IMPDH2 (Inosine-5'-monophosphate dehydrogenase 2), Bos taurus [Q3SWY3]

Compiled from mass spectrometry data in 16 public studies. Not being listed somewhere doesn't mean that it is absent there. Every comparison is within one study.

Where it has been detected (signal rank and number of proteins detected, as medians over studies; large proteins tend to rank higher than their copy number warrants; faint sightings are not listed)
  MDBK cells [#300 of 3100 (1 study)]
  MDBK cells (Bos taurus with Caprine alphaherpesvirus 1) [#330 of 3100 (1 study)]
  myoblasts [#560 of 4800 (1 study)]
  blastocyst [#480 of 2200 (2 studies, 440 to 520)]
  rumen epithelium [#860 of 3000 (1 study)]
  anterior pituitary [#1000 of 3800 (1 study)]
  milk somatic cells [#860 of 1500 (1 study)]
  embryo [#980 of 1700 (1 study)]
  testis [#1600 of 4400 (1 study)]
  cumulus cells [#1200 of 2100 (1 study)]
  corpus luteum [#1100 of 1700 (1 study)]
  arcuate nucleus [#1800 of 4300 (1 study)]
  granulosa cells [#1800 of 4100 (1 study)]
  kidney [#2900 of 5200 (1 study)]

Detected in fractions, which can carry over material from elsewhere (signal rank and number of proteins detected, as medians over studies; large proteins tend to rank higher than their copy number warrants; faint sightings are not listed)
  endometrium, decellularized extracellular matrix [#390 of 1900 (1 study)]
  ovarian medulla, decellularized extracellular matrix [#430 of 2200 (1 study)]
  oviduct, decellularized extracellular matrix [#470 of 2500 (1 study)]

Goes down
  small extracellular vesicles isolated by ultracentrifugation from foetal bovine serum; heat inactivation after EV depletion vs no heat inactivation: 2.5× (n=3)
  primary bovine myoblast lines derived from skeletal muscle and expanded in culture; conventional differentiation medium vs undifferentiated myoblasts in myoblast medium: 2.1× (n=2)